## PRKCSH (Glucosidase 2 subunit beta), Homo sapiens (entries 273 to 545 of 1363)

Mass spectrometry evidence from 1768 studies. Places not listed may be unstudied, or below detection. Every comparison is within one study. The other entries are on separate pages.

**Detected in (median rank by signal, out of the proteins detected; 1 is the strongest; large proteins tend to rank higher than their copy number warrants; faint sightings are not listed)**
- 293T cells | #250 of 5400 (2 studies, 210 to 300)
- bladder cancer cell lines | #240 of 4900 (1 study)
- fibroblasts (Homo sapiens with human cytomegalovirus) | #280 of 6600 (1 study)
- pancreatic cancer cell lines | #210 of 3500 (1 study)
- H441 cells | #300 of 7600 (3 studies, 280 to 430)
- neural stem cell spheroids | #180 of 2600 (1 study)
- double-positive cells | #270 of 5800 (1 study)
- 22Rv1 cells | #250 of 5100 (9 studies, middle half 170 to 260)
- WaGa cells (Homo sapiens with Merkel cell polyomavirus) | #230 of 4200 (1 study)
- SH-SY5Y cells | #300 of 7100 (16 studies, middle half 210 to 340)
- pancreatic islets | #240 of 4700 (3 studies, 83 to 500)
- MDA-MB-231 cells | #230 of 4100 (40 studies, middle half 150 to 300)
- kidney tubular epithelial cells | #340 of 9200 (1 study)
- prostate cancer organoids | #300 of 7100 (1 study)
- cerebral organoids | #260 of 5400 (9 studies, middle half 250 to 300)
- MIA PaCa-2 cells | #260 of 5100 (13 studies, middle half 220 to 400)
- monocyte-derived macrophages | #210 of 3400 (11 studies, middle half 170 to 300)
- COR-L24 cells | #340 of 8500 (1 study)
- OCI-AML2 cells | #260 of 5200 (2 studies)
- NT2 cells | #280 of 6100 (2 studies, 110 to 460)
- lymphoma cell lines | #350 of 9100 (1 study)
- Caco-2 cells | #250 of 4500 (7 studies, 180 to 440)
- myoblasts | #190 of 2700 (2 studies, 170 to 210)
- naive pluripotent stem cells | #240 of 4300 (1 study)
- Caco-2 cells (Homo sapiens with Severe acute respiratory syndrome coronavirus 2) | #270 of 5100 (4 studies, 180 to 370)
- neurons | #290 of 5800 (1 study)
- KGN cells | #240 of 4100 (3 studies, 160 to 270)
- HT-1080 cells | #270 of 5000 (5 studies, 220 to 560)
- SK-N-BE(2) cells (Homo sapiens with Human alphaherpesvirus 3) | #280 of 5600 (1 study)
- OCI-AML3 cells | #250 of 4300 (3 studies, 200 to 370)
- OCI-AML5 cells | #290 of 5900 (1 study)
- HCCLM3 cells | #290 of 5800 (1 study)
- urothelial tumor cells | #240 of 3700 (1 study)
- HFF-1 cells | #260 of 4700 (4 studies, 180 to 400)
- colorectal cancer organoids | #260 of 4600 (4 studies, 140 to 300)
- lung microvascular endothelial cells | #260 of 4600 (1 study)
- A431 cells | #300 of 6200 (4 studies, 160 to 410)
- HEK293 cells | #280 of 5400 (53 studies, middle half 210 to 340)
- mesenchymal stem cells | #270 of 4800 (4 studies, 170 to 910)
- 143B cells | #260 of 4500 (1 study)
- iPSC-derived midbrain progenitor cells | #320 of 6700 (1 study)
- BPH1 cells | #160 of 1600 (1 study)
- HSC-6 cells | #220 of 3200 (1 study)
- primary hepatocytes | #270 of 4900 (3 studies, 250 to 280)
- dermis | #190 of 2300 (3 studies, 170 to 970)
- midbrain organoids | #260 of 4400 (2 studies, 210 to 310)
- Mast97 cells | #370 of 8700 (1 study)
- B-ALL cells | #170 of 1800 (1 study)
- nasal mucosa | #200 of 2400 (2 studies, 170 to 220)
- T-REx-293 cells | #340 of 7100 (2 studies, 240 to 440)
- CD8+ CAR-T cells | #320 of 6400 (1 study)
- Calu-3 cells (Homo sapiens with Severe acute respiratory syndrome coronavirus 2) | #350 of 7400 (4 studies, 110 to 890)
- EOL-1 cells | #310 of 5900 (1 study)
- MelJuSo cells | #290 of 5000 (2 studies, 92 to 480)
- PC-3 and PC-3M cells | #210 of 2600 (1 study)
- trophoblast stem cells | #290 of 5200 (2 studies, 260 to 330)
- AGS cells | #290 of 5300 (3 studies, 220 to 510)
- KURAMOCHI cells | #290 of 5100 (1 study)
- SNU-387 cells | #320 of 6300 (2 studies, 200 to 450)
- leukemic stem/progenitor cells | #360 of 7800 (1 study)
- A1847 cells | #270 of 4400 (1 study)
- EGI-1 cells | #310 of 5800 (1 study)
- pluripotent stem cell-derived neurons | #260 of 4100 (1 study)
- colon | #270 of 4300 (9 studies, middle half 250 to 330)
- ileal surface epithelium | #130 of 1100 (1 study)
- endometrial stromal cells | #150 of 1300 (1 study)
- pancreatic tumor epithelium | #230 of 3200 (1 study)
- HEK293T cells (Homo sapiens with Severe acute respiratory syndrome coronavirus 2) | #300 of 5200 (1 study)
- LN-18 cells | #200 of 2300 (1 study)
- BxPC-3 cells | #240 of 3300 (3 studies, 230 to 240)
- Jurkat cells | #290 of 5000 (20 studies, middle half 270 to 370)
- SQ20B cells | #240 of 3200 (1 study)
- cortex-derived Silk-Ovarioids | #100 of 580 (1 study)
- trophectoderm stem cells | #230 of 3000 (1 study)
- melanoma tumor | #220 of 2700 (1 study)
- 2-cell embryo | #320 of 6100 (1 study)
- HCC827 cells | #280 of 4500 (2 studies, 270 to 290)
- SCC61 cells | #240 of 3300 (1 study)
- HFFF-TERT fibroblasts (Homo sapiens with Vaccinia virus) | #350 of 6900 (2 studies, 280 to 420)
- MDA-MB-436 cells | #170 of 1600 (1 study)
- bronchial epithelial cells (Homo sapiens with Severe acute respiratory syndrome coronavirus 2) | #310 of 5400 (1 study)
- HEK293T cells | #290 of 4700 (48 studies, middle half 210 to 380)
- THP-1 cells (Homo sapiens with Mycobacterium marinum) | #230 of 3100 (1 study)
- ascending colon | #200 of 2300 (1 study)
- ileum | #250 of 3500 (1 study)
- ECRF24 cells | #240 of 3300 (1 study)
- SGBS preadipocytes | #210 of 2600 (1 study)
- placental villi | #240 of 3200 (1 study)
- medulloblastoma | #370 of 7700 (2 studies, 310 to 440)
- hTERT RPE-1 cells | #360 of 7100 (3 studies, 120 to 920)
- DLD-1 cells | #260 of 3800 (9 studies, middle half 200 to 320)
- umbilical vein endothelial cells | #270 of 4100 (6 studies, 160 to 400)
- HFFF-TERT fibroblasts | #350 of 6900 (2 studies, 300 to 410)
- THP-1 macrophages | #240 of 3200 (11 studies, middle half 180 to 260)
- Ishikawa cells | #310 of 5400 (2 studies, 280 to 340)
- skeletal muscle organoids | #130 of 920 (1 study)
- cultured adipocytes | #330 of 6000 (1 study)
- tumor | #340 of 6200 (1 study)
- IGROV1 cells | #310 of 5200 (1 study)
- H460 cells | #300 of 4800 (2 studies, 180 to 420)
- OKF6/TERT1 cells | #280 of 4100 (1 study)
- SeAx cells | #260 of 3500 (1 study)
- NCM460 cells | #160 of 1300 (1 study)
- mammary epithelial and breast cancer cell lines | #280 of 4300 (1 study)
- SW480 cells | #350 of 6500 (9 studies, middle half 310 to 360)
- MAST109 cells | #410 of 8700 (1 study)
- KM12L4a cells | #330 of 5600 (1 study)
- bronchial epithelial cells (Homo sapiens with Severe acute respiratory syndrome-related coronavirus) | #320 of 5400 (1 study)
- U-937 cells | #300 of 4900 (7 studies, 150 to 390)
- 1BR3-hTERT cells | #380 of 7400 (1 study)
- OECM-1 cells | #360 of 6700 (1 study)
- BT12 cells | #210 of 2400 (1 study)
- N/TERT keratinocytes | #300 of 4700 (1 study)
- memory T cells | #330 of 5500 (1 study)
- MCF7 and T47D cells | #380 of 7400 (1 study)
- Capan-2 cells | #220 of 2400 (3 studies, 210 to 300)
- H1792 cells | #240 of 2900 (1 study)
- platelets | #250 of 3100 (7 studies, 60 to 620)
- UPMM2 cells | #240 of 3000 (1 study)
- pleura | #330 of 5500 (1 study)
- cervical squamous cell carcinoma cells | #360 of 6300 (1 study)
- iPSC-derived astrocytes (Homo sapiens with JC polyomavirus) | #390 of 7600 (1 study)
- honeycomb cyst airway | #270 of 3500 (1 study)
- placental villi (Homo sapiens with Zika virus) | #250 of 3200 (1 study)
- T24 cells | #240 of 3000 (3 studies, 110 to 640)
- HBEC3-KT cells | #300 of 4600 (1 study)
- RS4;11 cells | #340 of 5800 (1 study)
- SW1463 cells | #420 of 8600 (1 study)
- peripheral blood mononuclear cells | #350 of 5900 (5 studies, 330 to 580)
- medulla-derived Silk-Ovarioids | #110 of 580 (1 study)
- osteosarcoma cells | #380 of 7100 (1 study)
- RMG-1 cells | #230 of 2500 (1 study)
- iPSC-derived cardiomyocytes | #310 of 4600 (8 studies, middle half 270 to 430)
- U2OS cells | #320 of 4800 (20 studies, middle half 270 to 410)
- mobilized peripheral blood CD34+ cells | #420 of 8300 (1 study)
- urothelial tumoroids | #280 of 3800 (1 study)
- intracellular in epithelial cells (Pseudomonas aeruginosa with Homo sapiens) | #300 of 4200 (1 study)
- testis | #290 of 3900 (2 studies, 270 to 300)
- A549 cells | #360 of 6200 (31 studies, middle half 280 to 430)
- diffuse intrinsic pontine glioma cells | #240 of 2600 (1 study)
- UPMM3 cells | #260 of 3200 (1 study)
- umbilical cord blood | #220 of 2200 (1 study)
- HAP1 cells | #390 of 7000 (12 studies, middle half 350 to 530)
- PEER cells | #270 of 3400 (1 study)
- hCMEC/D3 cells | #350 of 5500 (2 studies, 270 to 420)
- NALM-6 cells | #420 of 8100 (1 study)
- KCNR cells | #440 of 8700 (1 study)
- lung adenocarcinoma cells | #350 of 5600 (3 studies, 55 to 450)
- liver spheroids | #290 of 3700 (2 studies, 280 to 300)
- MRC-5 cells | #230 of 2400 (2 studies, 200 to 270)
- Ewing sarcoma xenograft tumors (Homo sapiens with Mus musculus) | #360 of 5600 (1 study)
- MOLM-13 cells | #330 of 4800 (4 studies, 240 to 360)
- SW620 cells | #340 of 5000 (6 studies, 220 to 390)
- A-498 cells | #350 of 5300 (2 studies, 320 to 380)
- MEL202 R625G-DEG cells | #430 of 7900 (1 study)
- MDA-MB-415 cells | #300 of 4000 (1 study)
- breast tumor | #270 of 3200 (9 studies, middle half 250 to 300)
- neuroepithelial stem cells | #270 of 3200 (1 study)
- SNU-C5 cells (Homo sapiens with Escherichia coli) | #460 of 9100 (1 study)
- pancreatic tumor | #340 of 5100 (4 studies, 290 to 390)
- HCT116 cells | #350 of 5100 (34 studies, middle half 300 to 440)
- H4 cells | #350 of 5100 (1 study)
- adrenal gland | #380 of 6300 (3 studies, 370 to 700)
- hepatocytes | #290 of 3500 (7 studies, 210 to 410)
- NT2-D1 cells | #340 of 4800 (1 study)
- ovarian carcinoma | #320 of 4400 (1 study)
- KARPAS-45 cells | #280 of 3400 (1 study)
- head and neck squamous cell carcinoma tumor | #470 of 9200 (1 study)
- SNU-C5 cells | #440 of 8000 (1 study)
- SW48 cells | #280 of 3400 (1 study)
- dermal microvascular endothelial cells | #400 of 6700 (2 studies, 350 to 460)
- SIG-M5 cells | #380 of 5800 (1 study)
- thymus | #270 of 3100 (1 study)
- UPMD2 cells | #280 of 3200 (1 study)
- NCI-H292 cells | #220 of 2000 (1 study)
- coronary artery endothelial cells | #310 of 3900 (4 studies, 100 to 340)
- induced pluripotent stem cells | #410 of 7000 (20 studies, middle half 300 to 580)
- H9 embryonic stem cells | #340 of 4600 (1 study)
- myotubes | #250 of 2500 (3 studies, 160 to 250)
- synovial membrane | #420 of 7000 (1 study)
- jejunal enteroids | #410 of 6700 (1 study)
- neutrophils | #280 of 3100 (4 studies, 240 to 360)
- thyroid gland | #320 of 4000 (3 studies, 230 to 340)
- AsPC-1 cells | #320 of 4000 (3 studies, 300 to 530)
- medulloblastoma tumor | #460 of 8300 (1 study)
- AML cells | #390 of 6000 (3 studies, 130 to 730)
- mitral valve | #280 of 3000 (1 study)
- CD34+ bone marrow cells | #320 of 4100 (1 study)
- BEAS-2B cells | #250 of 2500 (3 studies, 150 to 280)
- monocytes | #270 of 2900 (4 studies, 190 to 560)
- glioblastoma tumor | #280 of 3100 (1 study)
- pancreatic ductal adenocarcinoma cells | #190 of 1400 (1 study)
- MDA-MB-231-LM2 cells | #380 of 5600 (1 study)
- liver | #350 of 4700 (21 studies, middle half 280 to 450)
- Huh7 xenograft tumor (Homo sapiens with Mus musculus) | #340 of 4400 (1 study)
- colon cancer cells | #400 of 6100 (1 study)
- THP-1 cells | #340 of 4400 (19 studies, middle half 230 to 370)
- HPAF-II cells | #270 of 2700 (3 studies, 240 to 300)
- luminal progenitor cells | #390 of 5800 (1 study)
- ALL-SIL cells | #300 of 3300 (1 study)
- LOUCY cells | #310 of 3600 (1 study)
- NIH:OVCAR-3 cells | #360 of 4900 (1 study)
- DU145 cells | #410 of 6200 (2 studies, 340 to 480)
- LNCaP AI cells | #420 of 6700 (1 study)
- LNCaP cells | #370 of 5000 (8 studies, middle half 250 to 430)
- K562 cells | #400 of 5900 (23 studies, middle half 250 to 510)
- Huh7 cells (Homo sapiens with Zika virus) | #220 of 1800 (1 study)
- H226 cells | #290 of 3100 (1 study)
- T-ALL cells | #360 of 4800 (2 studies, 260 to 460)
- microglia | #450 of 7200 (1 study)
- lung tumor | #360 of 4700 (5 studies, 280 to 740)
- brain microvascular endothelial cells | #370 of 4900 (5 studies, 270 to 410)
- urothelial cells | #460 of 7500 (1 study)
- tumor-associated macrophages | #360 of 4700 (2 studies, 84 to 630)
- brown adipocytes | #290 of 3100 (1 study)
- QBI-293 cells | #440 of 7000 (1 study)
- bronchial epithelial cells | #320 of 3700 (3 studies, 310 to 400)
- SiHa cells (Homo sapiens with Human papillomavirus type 16) | #330 of 3900 (1 study)
- JHOC-5 cells | #440 of 6900 (2 studies, 290 to 590)
- stem cell-derived cardiomyocyte aggregates | #340 of 4000 (1 study)
- SUP-T1 cells | #280 of 2700 (2 studies, 260 to 300)
- A2780 cells | #420 of 6100 (4 studies, 330 to 460)
- renal proximal tubular epithelial cells (Homo sapiens with BK polyomavirus) | #460 of 7500 (1 study)
- A549-ACE2 cells | #400 of 5700 (3 studies, 270 to 470)
- pelvis | #400 of 5400 (1 study)
- prostate tumor xenograft | #210 of 1500 (1 study)
- bone marrow mesenchymal progenitor cells | #320 of 3500 (1 study)
- oocytes | #240 of 1900 (1 study)
- RPE1 cells | #290 of 3000 (6 studies, 230 to 550)
- THP-1 macrophages (Homo sapiens with Vaccinia virus) | #460 of 7200 (1 study)
- HT-29 cells | #460 of 7100 (6 studies, 210 to 1700)
- SUM159PT cells | #400 of 5600 (6 studies, 210 to 500)
- trophectoderm-like cells | #500 of 8600 (1 study)
- CD4+ CAR-T cells | #390 of 5100 (1 study)
- A549 cells (Homo sapiens with Human adenovirus C serotype 5) | #410 of 5600 (1 study)
- limbal epithelial stem cells | #350 of 4100 (1 study)
- Caki-1 cells | #260 of 2200 (3 studies, 210 to 610)
- NCI-H1650 cells | #320 of 3300 (1 study)
- macrophages | #330 of 3600 (2 studies, 230 to 430)
- chorionic villi | #180 of 1100 (2 studies, 120 to 250)
- renal proximal tubular epithelial cells | #480 of 7500 (1 study)
- H292 cells | #220 of 1700 (1 study)
- giant cell tumor of bone cells | #460 of 7000 (1 study)
- liver metastasis | #460 of 7000 (1 study)
- GSC456 glioblastoma stem cells | #460 of 7000 (1 study)
- adipose-derived stem cells | #310 of 3100 (1 study)
- cardiac fibroblasts | #310 of 3200 (2 studies, 220 to 400)
- iPSC-derived microglia | #380 of 4800 (4 studies, 340 to 460)
- germinal vesicle oocytes | #430 of 6000 (1 study)
- AMO-1 cells | #350 of 3900 (2 studies, 250 to 450)
- SK-N-BE(2)-C cells | #380 of 4700 (1 study)
- Expi293F cells | #330 of 3400 (1 study)
- jejunal mucosa | #450 of 6400 (1 study)
- sperm | #320 of 3300 (8 studies, middle half 280 to 520)
- HSB-2 cells | #320 of 3300 (1 study)
- bone marrow | #350 of 3800 (2 studies, 250 to 440)
- Burkitt lymphoma tumor | #390 of 4900 (1 study)
- UMRC-2 cells | #280 of 2400 (1 study)
- CCRF-CEM cells | #340 of 3600 (1 study)
- urothelial cells (Homo sapiens with BK polyomavirus) | #490 of 7500 (1 study)
- LS174T cells | #390 of 4700 (2 studies, 310 to 460)
- colon goblet cells | #470 of 6800 (1 study)
- OCI-Ly1 cells | #500 of 7900 (1 study)
- A549-hACE2 cells | #470 of 6700 (1 study)
- WM-266-4 cells | #280 of 2500 (1 study)
- A549 cells (Homo sapiens with Influenza A virus) | #480 of 7100 (4 studies, 340 to 670)
- LUHMES cells | #390 of 4700 (2 studies, 140 to 650)
- iris | #300 of 2800 (1 study)
- colon organoids | #330 of 3300 (3 studies, 280 to 640)
- NCI-H1568 cells | #490 of 7200 (1 study)
- neuroblastoma cells | #300 of 2700 (2 studies, 270 to 330)
- MCF7-TR cells | #210 of 1300 (1 study)
- SK-HEP-1 cells | #350 of 3600 (1 study)